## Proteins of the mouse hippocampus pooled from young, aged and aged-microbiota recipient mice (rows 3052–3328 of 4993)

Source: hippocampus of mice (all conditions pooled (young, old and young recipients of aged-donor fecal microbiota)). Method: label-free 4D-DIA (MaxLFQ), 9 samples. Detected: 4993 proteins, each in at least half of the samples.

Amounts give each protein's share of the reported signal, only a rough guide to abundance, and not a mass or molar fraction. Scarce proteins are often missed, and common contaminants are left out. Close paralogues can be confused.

| rank | gene | description | share (ppm) | found in |
| --- | --- | --- | --- | --- |
| 3052 | Hmgcs2 | Hydroxymethylglutaryl-CoA synthase, mitochondrial | 21 | 9/9 |
| 3053 | Nolc1 | Nucleolar and coiled-body phosphoprotein 1 | 21 | 9/9 |
| 3054 | Trnt1 | CCA tRNA nucleotidyltransferase 1, mitochondrial | 21 | 9/9 |
| 3055 | Fibcd1 | Fibrinogen C domain-containing protein 1 | 21 | 9/9 |
| 3056 | Syt13 | Synaptotagmin-13 | 21 | 9/9 |
| 3057 | Tex2 | Testis-expressed protein 2 | 21 | 9/9 |
| 3058 | Cpm | Carboxypeptidase M | 21 | 9/9 |
| 3059 | Lhpp | Phospholysine phosphohistidine inorganic pyrophosphate phosphatase | 21 | 9/9 |
| 3060 | Cmbl | Carboxymethylenebutenolidase homolog | 21 | 9/9 |
| 3061 | Eif2s3x | Eukaryotic translation initiation factor 2 subunit 3, X-linked | 21 | 9/9 |
| 3062 | Slc7a2 | Cationic amino acid transporter 2 | 21 | 9/9 |
| 3063 | Exoc6 | Exocyst complex component 6 | 21 | 9/9 |
| 3064 | Fads1 | Acyl-CoA (8-3)-desaturase | 21 | 9/9 |
| 3065 | Luc7l | Putative RNA-binding protein Luc7-like 1 | 21 | 9/9 |
| 3066 | Elfn1 | Protein ELFN1 | 21 | 9/9 |
| 3067 | Znf326 | DBIRD complex subunit ZNF326 | 21 | 9/9 |
| 3068 | Slmap | Sarcolemmal membrane-associated protein | 21 | 9/9 |
| 3069 | Ilk | Scaffold protein ILK | 21 | 9/9 |
| 3070 | Chmp2b | Charged multivesicular body protein 2b | 21 | 9/9 |
| 3071 | Meak7 | MTOR-associated protein MEAK7 | 21 | 9/9 |
| 3072 | Tk2 | Thymidine kinase 2, mitochondrial | 21 | 9/9 |
| 3073 | Nid2 | Nidogen-2 | 21 | 9/9 |
| 3074 | Lbr | Delta(14)-sterol reductase LBR | 21 | 9/9 |
| 3075 | Dpp8 | Dipeptidyl peptidase 8 | 21 | 9/9 |
| 3076 | Tnpo1 | Transportin-1 | 21 | 9/9 |
| 3077 | Nt5c3a | Cytosolic 5'-nucleotidase 3A | 21 | 9/9 |
| 3078 | Sirt5 | NAD-dependent protein deacylase sirtuin-5, mitochondrial | 21 | 9/9 |
| 3079 | Isyna1 | Inositol-3-phosphate synthase 1 | 21 | 9/9 |
| 3080 | Chmp3 | Charged multivesicular body protein 3 | 21 | 9/9 |
| 3081 | Gemin5 | Gem-associated protein 5 | 21 | 9/9 |
| 3082 | Kcnc3 | Voltage-gated potassium channel KCNC3 | 21 | 9/9 |
| 3083 | Ubtf | Nucleolar transcription factor 1 | 21 | 9/9 |
| 3084 | Cacna2d2 | Voltage-dependent calcium channel subunit alpha-2/delta-2 | 21 | 9/9 |
| 3085 | Als2 | Alsin | 21 | 9/9 |
| 3086 | Pde12 | 2',5'-phosphodiesterase 12 | 21 | 9/9 |
| 3087 | Eno3 | Beta-enolase | 21 | 9/9 |
| 3088 | Raver1 | Ribonucleoprotein PTB-binding 1 | 21 | 8/9 |
| 3089 | Shc3 | SHC-transforming protein 3 | 21 | 9/9 |
| 3090 | Slc9a7 | Sodium/hydrogen exchanger 7 | 21 | 9/9 |
| 3091 | Commd4 | COMM domain-containing protein 4 | 21 | 9/9 |
| 3092 | Rgs12 | Regulator of G-protein signaling 12 | 21 | 9/9 |
| 3093 | Dkk3 | Dickkopf-related protein 3 | 21 | 9/9 |
| 3094 | Dmac2l | ATP synthase subunit s, mitochondrial | 21 | 9/9 |
| 3095 | Ubl3 | Ubiquitin-like protein 3 | 21 | 9/9 |
| 3096 | Arhgef17 | Rho guanine nucleotide exchange factor 17 | 21 | 9/9 |
| 3097 | Rhof | Rho-related GTP-binding protein RhoF | 21 | 9/9 |
| 3098 | Ppp6r1 | Serine/threonine-protein phosphatase 6 regulatory subunit 1 | 21 | 9/9 |
| 3099 | Nck1 | SH2/SH3 adapter protein Nck1 | 21 | 9/9 |
| 3100 | Pex5 | Peroxisomal targeting signal 1 receptor | 21 | 9/9 |
| 3101 | Smu1 | WD40 repeat-containing protein SMU1 | 21 | 9/9 |
| 3102 | Haghl | Hydroxyacylglutathione hydrolase-like protein | 21 | 9/9 |
| 3103 | Ppa2 | Inorganic pyrophosphatase 2, mitochondrial | 21 | 9/9 |
| 3104 | Zwint | Outer kinetochore KNL1 complex subunit ZWINT | 20 | 9/9 |
| 3105 | Dcun1d1 | DCN1-like protein 1 | 20 | 9/9 |
| 3106 | Ptpmt1 | Phosphatidylglycerophosphatase and protein-tyrosine phosphatase 1 | 20 | 9/9 |
| 3107 | Sdsl | Serine dehydratase-like | 20 | 9/9 |
| 3108 | Acsl5 | Long-chain-fatty-acid--CoA ligase 5 | 20 | 9/9 |
| 3109 | Washc2 | WASH complex subunit 2 | 20 | 9/9 |
| 3110 | Fsd1l | FSD1-like protein | 20 | 9/9 |
| 3111 | Palmd | Palmdelphin | 20 | 9/9 |
| 3112 | Ptprn | Receptor-type tyrosine-protein phosphatase-like N | 20 | 9/9 |
| 3113 | Cbs | Cystathionine beta-synthase | 20 | 9/9 |
| 3114 | Stau1 | Double-stranded RNA-binding protein Staufen homolog 1 | 20 | 9/9 |
| 3115 | Stx5 | Syntaxin-5 | 20 | 9/9 |
| 3116 | Mrps18b | Small ribosomal subunit protein mS40 | 20 | 9/9 |
| 3117 | Mrpl44 | Large ribosomal subunit protein mL44 | 20 | 9/9 |
| 3118 | Nr3c1 | Glucocorticoid receptor | 20 | 9/9 |
| 3119 | Zw10 | Centromere/kinetochore protein zw10 homolog | 20 | 9/9 |
| 3120 | Camsap1 | Calmodulin-regulated spectrin-associated protein 1 | 20 | 9/9 |
| 3121 | Lrp11 | Low-density lipoprotein receptor-related protein 11 | 20 | 9/9 |
| 3122 | Ptk7 | Inactive tyrosine-protein kinase 7 | 20 | 9/9 |
| 3123 | Gprin3 | G protein-regulated inducer of neurite outgrowth 3 | 20 | 9/9 |
| 3124 | Tbl2 | Transducin beta-like protein 2 | 20 | 9/9 |
| 3125 | Cstf2 | Cleavage stimulation factor subunit 2 | 20 | 9/9 |
| 3126 | Gns | N-acetylglucosamine-6-sulfatase | 20 | 9/9 |
| 3127 | Tns3 | Tensin-3 | 20 | 9/9 |
| 3128 | Nherf2 | Na(+)/H(+) exchange regulatory cofactor NHE-RF2 | 20 | 9/9 |
| 3129 | Vipas39 | Spermatogenesis-defective protein 39 homolog | 20 | 9/9 |
| 3130 | Matk | Megakaryocyte-associated tyrosine-protein kinase | 20 | 9/9 |
| 3131 | Mrpl49 | Large ribosomal subunit protein mL49 | 20 | 9/9 |
| 3132 | Pdcl3 | Phosducin-like protein 3 | 20 | 9/9 |
| 3133 | Larp6 | La-related protein 6 | 20 | 9/9 |
| 3134 | Xkr4 | XK-related protein 4 | 20 | 9/9 |
| 3135 | Rsu1 | Ras suppressor protein 1 | 20 | 9/9 |
| 3136 | Pick1 | PRKCA-binding protein | 20 | 9/9 |
| 3137 | Isoc1 | Isochorismatase domain-containing protein 1 | 20 | 9/9 |
| 3138 | Tubgcp4 | Gamma-tubulin complex component 4 | 20 | 9/9 |
| 3139 | Ppp2r2c | Serine/threonine-protein phosphatase 2A 55 kDa regulatory subunit B gamma isoform | 20 | 9/9 |
| 3140 | Kif1b | Kinesin-like protein KIF1B | 20 | 9/9 |
| 3141 | Nup210 | Nuclear pore membrane glycoprotein 210 | 20 | 9/9 |
| 3142 | Ankrd63 | Ankyrin repeat domain-containing protein 63 | 20 | 9/9 |
| 3143 | Rps6ka1 | Ribosomal protein S6 kinase alpha-1 | 20 | 9/9 |
| 3144 | Tango2 | Transport and Golgi organization 2 homolog | 20 | 9/9 |
| 3145 | Erlin1 | Erlin-1 | 20 | 9/9 |
| 3146 | Pacs2 | Phosphofurin acidic cluster sorting protein 2 | 20 | 9/9 |
| 3147 | Vps9d1 | VPS9 domain-containing protein 1 | 20 | 9/9 |
| 3148 | Snrk | SNF-related serine/threonine-protein kinase | 20 | 9/9 |
| 3149 | Zfyve19 | Abscission/NoCut checkpoint regulator | 20 | 9/9 |
| 3150 | Elp4 | Elongator complex protein 4 | 20 | 9/9 |
| 3151 | Snrnp40 | U5 small nuclear ribonucleoprotein 40 kDa protein | 20 | 9/9 |
| 3152 | Armc1 | Armadillo repeat-containing protein 1 | 20 | 9/9 |
| 3153 | Limk1 | LIM domain kinase 1 | 20 | 9/9 |
| 3154 | Cdv3 | Protein CDV3 | 20 | 9/9 |
| 3155 | Pkn1 | Serine/threonine-protein kinase N1 | 20 | 9/9 |
| 3156 | Galnt17 | Polypeptide N-acetylgalactosaminyltransferase 17 | 20 | 9/9 |
| 3157 | Tnfrsf21 | Tumor necrosis factor receptor superfamily member 21 | 20 | 9/9 |
| 3158 | Acox1 | Peroxisomal acyl-coenzyme A oxidase 1 | 20 | 9/9 |
| 3159 | Bcar1 | Breast cancer anti-estrogen resistance protein 1 | 20 | 9/9 |
| 3160 | Efr3a | Protein EFR3 homolog A | 20 | 9/9 |
| 3161 | Kcnab1 | Voltage-gated potassium channel subunit beta-1 | 20 | 9/9 |
| 3162 | Nmt2 | Glycylpeptide N-tetradecanoyltransferase 2 | 20 | 9/9 |
| 3163 | Lyst | Lysosomal-trafficking regulator | 20 | 9/9 |
| 3164 | Cpox | Oxygen-dependent coproporphyrinogen-III oxidase, mitochondrial | 20 | 9/9 |
| 3165 | Rundc3a | RUN domain-containing protein 3A | 20 | 9/9 |
| 3166 | Mrpl4 | Large ribosomal subunit protein uL4m | 20 | 9/9 |
| 3167 | Tpd52l2 | Tumor protein D54 | 20 | 9/9 |
| 3168 | Aftph | Aftiphilin | 20 | 9/9 |
| 3169 | Ppm1k | Protein phosphatase Mn(2+)-dependent 1K | 20 | 9/9 |
| 3170 | Ppp2r5b | Serine/threonine-protein phosphatase 2A 56 kDa regulatory subunit beta isoform | 20 | 9/9 |
| 3171 | Arhgef28 | Rho guanine nucleotide exchange factor 28 | 20 | 9/9 |
| 3172 | Nectin3 | Nectin-3 | 20 | 9/9 |
| 3173 | Rbm26 | RNA-binding protein 26 | 20 | 9/9 |
| 3174 | Folh1 | Glutamate carboxypeptidase 2 | 20 | 9/9 |
| 3175 | Pigu | GPI-anchor transamidase component PIGU | 20 | 9/9 |
| 3176 | Ppp1r13b | Apoptosis-stimulating of p53 protein 1 | 19 | 9/9 |
| 3177 | Dcun1d2 | DCN1-like protein 2 | 19 | 9/9 |
| 3178 | Zbtb8os | Protein archease | 19 | 9/9 |
| 3179 | Tbrg4 | FAST kinase domain-containing protein 4 | 19 | 9/9 |
| 3180 | Gpt2 | Alanine aminotransferase 2 | 19 | 9/9 |
| 3181 | C1ql2/C1ql3 | Complement C1q-like protein 2 | 19 | 9/9 |
| 3182 | Mrpl58 | Large ribosomal subunit protein mL62 | 19 | 9/9 |
| 3183 | Nkiras1 | NF-kappa-B inhibitor-interacting Ras-like protein 1 | 19 | 9/9 |
| 3184 | Arid1b | AT-rich interactive domain-containing protein 1B | 19 | 9/9 |
| 3185 | Umps | Uridine 5'-monophosphate synthase | 19 | 9/9 |
| 3186 | Pigs | GPI-anchor transamidase component PIGS | 19 | 9/9 |
| 3187 | Hivep2 | Transcription factor HIVEP2 | 19 | 9/9 |
| 3188 | Mctp1 | Multiple C2 and transmembrane domain-containing protein 1 | 19 | 9/9 |
| 3189 | Slc39a10 | Zinc transporter ZIP10 | 19 | 9/9 |
| 3190 | Arhgap12 | Rho GTPase-activating protein 12 | 19 | 9/9 |
| 3191 | Ccar1 | Cell division cycle and apoptosis regulator protein 1 | 19 | 9/9 |
| 3192 | As3mt | Arsenite methyltransferase | 19 | 9/9 |
| 3193 | Prkcd | Protein kinase C delta type | 19 | 9/9 |
| 3194 | Dhx36 | ATP-dependent DNA/RNA helicase DHX36 | 19 | 9/9 |
| 3195 | Commd5 | COMM domain-containing protein 5 | 19 | 9/9 |
| 3196 | Cdc42bpa | Serine/threonine-protein kinase MRCK alpha | 19 | 9/9 |
| 3197 | Ces1c | Carboxylesterase 1C | 19 | 9/9 |
| 3198 | Speg | Striated muscle-specific serine/threonine-protein kinase | 19 | 9/9 |
| 3199 | Flad1 | FAD synthase | 19 | 9/9 |
| 3200 | Wrnip1 | ATPase WRNIP1 | 19 | 9/9 |
| 3201 | Kcna4 | Potassium voltage-gated channel subfamily A member 4 | 19 | 9/9 |
| 3202 | Trappc10 | Trafficking protein particle complex subunit 10 | 19 | 9/9 |
| 3203 | Grsf1 | G-rich sequence factor 1 | 19 | 9/9 |
| 3204 | Clic1 | Chloride intracellular channel protein 1 | 19 | 9/9 |
| 3205 | Cox7a2l | Cytochrome c oxidase subunit 7A2-like, mitochondrial | 19 | 9/9 |
| 3206 | Dbi | Acyl-CoA-binding protein | 19 | 9/9 |
| 3207 | Arnt2 | Aryl hydrocarbon receptor nuclear translocator 2 | 19 | 9/9 |
| 3208 | Ppp1r3f | Protein phosphatase 1 regulatory subunit 3F | 19 | 9/9 |
| 3209 | Abcb1a | ATP-dependent translocase ABCB1 | 19 | 9/9 |
| 3210 | Fbxo45 | F-box/SPRY domain-containing protein 1 | 19 | 9/9 |
| 3211 | Tiam1 | Rho guanine nucleotide exchange factor TIAM1 | 19 | 9/9 |
| 3212 | Ufl1 | E3 UFM1-protein ligase 1 | 19 | 9/9 |
| 3213 | Ubap2l | Ubiquitin-associated protein 2-like | 19 | 9/9 |
| 3214 | Dgkd | Diacylglycerol kinase delta | 19 | 9/9 |
| 3215 | Gatb | Glutamyl-tRNA(Gln) amidotransferase subunit B, mitochondrial | 19 | 9/9 |
| 3216 | Cdh10 | Cadherin-10 | 19 | 9/9 |
| 3217 | Cdc5l | Cell division cycle 5-like protein | 19 | 9/9 |
| 3218 | Abcf3 | ATP-binding cassette sub-family F member 3 | 19 | 9/9 |
| 3219 | Cfap418 | Cilia- and flagella-associated protein 418 | 19 | 9/9 |
| 3220 | Uckl1 | Uridine-cytidine kinase-like 1 | 19 | 9/9 |
| 3221 | Naa35 | N-alpha-acetyltransferase 35, NatC auxiliary subunit | 19 | 9/9 |
| 3222 | Cirbp | Cold-inducible RNA-binding protein | 19 | 9/9 |
| 3223 | Surf1 | Surfeit locus protein 1 | 19 | 9/9 |
| 3224 | Nrip3 | Nuclear receptor-interacting protein 3 | 19 | 9/9 |
| 3225 | Hacd2 | Very-long-chain (3R)-3-hydroxyacyl-CoA dehydratase 2 | 19 | 9/9 |
| 3226 | Rhog | Rho-related GTP-binding protein RhoG | 19 | 9/9 |
| 3227 | Kdsr | 3-ketodihydrosphingosine reductase | 19 | 9/9 |
| 3228 | Bcl2l1 | Bcl-2-like protein 1 | 19 | 9/9 |
| 3229 | Mrpl24 | Large ribosomal subunit protein uL24m | 19 | 9/9 |
| 3230 | Smim12 | Small integral membrane protein 12 | 19 | 9/9 |
| 3231 | Mycbp2 | E3 ubiquitin-protein ligase MYCBP2 | 19 | 9/9 |
| 3232 | Pex14 | Peroxisomal membrane protein PEX14 | 19 | 9/9 |
| 3233 | Plaat3 | Phospholipase A and acyltransferase 3 | 19 | 9/9 |
| 3234 | Chchd7 | Coiled-coil-helix-coiled-coil-helix domain-containing protein 7 | 19 | 9/9 |
| 3235 | Ublcp1 | Ubiquitin-like domain-containing CTD phosphatase 1 | 19 | 9/9 |
| 3236 | Hdhd3 | Haloacid dehalogenase-like hydrolase domain-containing protein 3 | 18 | 9/9 |
| 3237 | Pls1 | Plastin-1 | 18 | 9/9 |
| 3238 | Nos1ap | Carboxyl-terminal PDZ ligand of neuronal nitric oxide synthase protein | 18 | 9/9 |
| 3239 | Crppa | D-ribitol-5-phosphate cytidylyltransferase | 18 | 9/9 |
| 3240 | Gpsm1 | G-protein-signaling modulator 1 | 18 | 9/9 |
| 3241 | Ptgr3 | Prostaglandin reductase-3 | 18 | 9/9 |
| 3242 | Son | Protein SON | 18 | 9/9 |
| 3243 | Mrpl37 | Large ribosomal subunit protein mL37 | 18 | 9/9 |
| 3244 | Myo1c | Unconventional myosin-Ic | 18 | 9/9 |
| 3245 | Bmpr2 | Bone morphogenetic protein receptor type-2 | 18 | 9/9 |
| 3246 | Mob1b/Mob1a | MOB kinase activator 1B | 18 | 9/9 |
| 3247 | Slc38a3 | Sodium-coupled neutral amino acid transporter 3 | 18 | 9/9 |
| 3248 | Timmdc1 | Complex I assembly factor TIMMDC1, mitochondrial | 18 | 9/9 |
| 3249 | Stx16 | Syntaxin-16 | 18 | 9/9 |
| 3250 | Ppig | Peptidyl-prolyl cis-trans isomerase G | 18 | 9/9 |
| 3251 | Commd10 | COMM domain-containing protein 10 | 18 | 9/9 |
| 3252 | Naprt | Nicotinate phosphoribosyltransferase | 18 | 9/9 |
| 3253 | Tbl1xr1 | F-box-like/WD repeat-containing protein TBL1XR1 | 18 | 9/9 |
| 3254 | Acp6 | Lysophosphatidic acid phosphatase type 6 | 18 | 9/9 |
| 3255 | Psd2 | PH and SEC7 domain-containing protein 2 | 18 | 9/9 |
| 3256 | Zc3h15 | Zinc finger CCCH domain-containing protein 15 | 18 | 9/9 |
| 3257 | Grn | Progranulin | 18 | 9/9 |
| 3258 | Bag1 | BAG family molecular chaperone regulator 1 | 18 | 9/9 |
| 3259 | Rpa2 | Replication protein A 32 kDa subunit | 18 | 9/9 |
| 3260 | Cacna1c | Voltage-dependent L-type calcium channel subunit alpha-1C | 18 | 9/9 |
| 3261 | Map1s | Microtubule-associated protein 1S | 18 | 9/9 |
| 3262 | Usp4 | Ubiquitin carboxyl-terminal hydrolase 4 | 18 | 9/9 |
| 3263 | Shtn1 | Shootin-1 | 18 | 9/9 |
| 3264 | Rcan1 | Calcipressin-1 | 18 | 9/9 |
| 3265 | Yap1 | Transcriptional coactivator YAP1 | 18 | 9/9 |
| 3266 | Ppcdc | Phosphopantothenoylcysteine decarboxylase | 18 | 9/9 |
| 3267 | Nup85 | Nuclear pore complex protein Nup85 | 18 | 9/9 |
| 3268 | Naa30 | N-alpha-acetyltransferase 30 | 18 | 9/9 |
| 3269 | Tesc | Calcineurin B homologous protein 3 | 18 | 9/9 |
| 3270 | Dpp9 | Dipeptidyl peptidase 9 | 18 | 9/9 |
| 3271 | Mrpl15 | Large ribosomal subunit protein uL15m | 18 | 9/9 |
| 3272 | Slc9a1 | Sodium/hydrogen exchanger 1 | 18 | 9/9 |
| 3273 | Tab1 | TGF-beta-activated kinase 1 and MAP3K7-binding protein 1 | 18 | 9/9 |
| 3274 | Cav1 | Caveolin-1 | 18 | 9/9 |
| 3275 | Uros | Uroporphyrinogen-III synthase | 18 | 9/9 |
| 3276 | Aldh1l2 | Mitochondrial 10-formyltetrahydrofolate dehydrogenase | 18 | 9/9 |
| 3277 | Lrpap1 | Alpha-2-macroglobulin receptor-associated protein | 18 | 9/9 |
| 3278 | Gdap2 | Ganglioside-induced differentiation-associated protein 2 | 18 | 9/9 |
| 3279 | Grip1 | Glutamate receptor-interacting protein 1 | 18 | 9/9 |
| 3280 | Nup188 | Nucleoporin NUP188 | 18 | 9/9 |
| 3281 | Poglut1 | Protein O-glucosyltransferase 1 | 18 | 9/9 |
| 3282 | Golga2 | Golgin subfamily A member 2 | 18 | 9/9 |
| 3283 | Fam107a | Actin-associated protein FAM107A | 18 | 9/9 |
| 3284 | Amz2 | Archaemetzincin-2 | 18 | 9/9 |
| 3285 | Park7 | Parkinson disease protein 7 homolog | 18 | 9/9 |
| 3286 | Itih5 | Inter-alpha-trypsin inhibitor heavy chain H5 | 18 | 9/9 |
| 3287 | Pwp1 | Periodic tryptophan protein 1 homolog | 18 | 9/9 |
| 3288 | Tcerg1 | Transcription elongation regulator 1 | 18 | 9/9 |
| 3289 | Bcl11a | BCL11 transcription factor A | 18 | 9/9 |
| 3290 | Fdxr | NADPH:adrenodoxin oxidoreductase, mitochondrial | 18 | 9/9 |
| 3291 | Pum2 | Pumilio homolog 2 | 18 | 9/9 |
| 3292 | Slc25a24 | Mitochondrial adenyl nucleotide antiporter SLC25A24 | 18 | 9/9 |
| 3293 | Sh3bp1 | SH3 domain-binding protein 1 | 18 | 9/9 |
| 3294 | Ankrd46 | Ankyrin repeat domain-containing protein 46 | 18 | 9/9 |
| 3295 | Bpnt2 | Golgi-resident adenosine 3',5'-bisphosphate 3'-phosphatase | 18 | 9/9 |
| 3296 | Edil3 | EGF-like repeat and discoidin I-like domain-containing protein 3 | 18 | 9/9 |
| 3297 | Oxa1l | Mitochondrial inner membrane protein OXA1L | 18 | 9/9 |
| 3298 | Nup214 | Nuclear pore complex protein Nup214 | 18 | 9/9 |
| 3299 | Rpl35a | Large ribosomal subunit protein eL33 | 18 | 9/9 |
| 3300 | Tle5 | TLE family member 5 | 18 | 9/9 |
| 3301 | Mrps23 | Small ribosomal subunit protein mS23 | 18 | 9/9 |
| 3302 | Lars2 | Probable leucine--tRNA ligase, mitochondrial | 18 | 9/9 |
| 3303 | Bzw2 | eIF5-mimic protein 1 | 18 | 9/9 |
| 3304 | Apbb1 | Amyloid beta precursor protein binding family B member 1 | 18 | 9/9 |
| 3305 | Lpcat4 | Lysophospholipid acyltransferase LPCAT4 | 18 | 9/9 |
| 3306 | Pdlim1 | PDZ and LIM domain protein 1 | 18 | 9/9 |
| 3307 | Chd4 | Chromodomain-helicase-DNA-binding protein 4 | 18 | 9/9 |
| 3308 | Stmn3 | Stathmin-3 | 18 | 9/9 |
| 3309 | Scyl1 | N-terminal kinase-like protein | 18 | 9/9 |
| 3310 | Get4 | Golgi to ER traffic protein 4 homolog | 18 | 9/9 |
| 3311 | Lrrc8b | Volume-regulated anion channel subunit LRRC8B | 18 | 9/9 |
| 3312 | Clip3 | CAP-Gly domain-containing linker protein 3 | 17 | 9/9 |
| 3313 | Nup93 | Nuclear pore complex protein Nup93 | 17 | 9/9 |
| 3314 | Pitrm1 | Presequence protease, mitochondrial | 17 | 9/9 |
| 3315 | Hace1 | E3 ubiquitin-protein ligase HACE1 | 17 | 9/9 |
| 3316 | Anapc4 | Anaphase-promoting complex subunit 4 | 17 | 9/9 |
| 3317 | Emb | Embigin | 17 | 9/9 |
| 3318 | Mtr | Methionine synthase | 17 | 9/9 |
| 3319 | Gramd4 | GRAM domain-containing protein 4 | 17 | 9/9 |
| 3320 | Tsc1 | Hamartin | 17 | 9/9 |
| 3321 | Pex11b | Peroxisomal membrane protein 11B | 17 | 9/9 |
| 3322 | Cpne3 | Copine-3 | 17 | 9/9 |
| 3323 | Tns1 | Tensin-1 | 17 | 9/9 |
| 3324 | Commd9 | COMM domain-containing protein 9 | 17 | 9/9 |
| 3325 | Frmd5 | FERM domain-containing protein 5 | 17 | 9/9 |
| 3326 | Ppip5k1 | Inositol hexakisphosphate and diphosphoinositol-pentakisphosphate kinase 1 | 17 | 9/9 |
| 3327 | Mta3 | Metastasis-associated protein MTA3 | 17 | 9/9 |
| 3328 | Cpped1 | Serine/threonine-protein phosphatase CPPED1 | 17 | 9/9 |